Dual specificity tyrosine-phosphorylation-regulated kinase mbk-2 (mbk-2), Caenorhabditis elegans

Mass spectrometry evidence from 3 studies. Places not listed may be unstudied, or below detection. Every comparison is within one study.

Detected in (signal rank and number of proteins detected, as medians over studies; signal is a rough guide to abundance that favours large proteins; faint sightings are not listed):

• young adult: rank 3700 of 5400 (1 study)

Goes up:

• whole adult Caenorhabditis elegans worms fed E. coli HT115; ncl-1 RNAi vs control RNAi at adult day 2: 1.7x (n=5)

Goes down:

• whole L1 larvae of Caenorhabditis elegans (wild type N2); UV-B (60 mJ/cm2, 6 h) vs mock treatment: 2.4x (n=5)
• 1-day-old adult Caenorhabditis elegans wild-type worms; cisplatin (300 ug/ml, 6 h) vs untreated: 1.3x (n=4)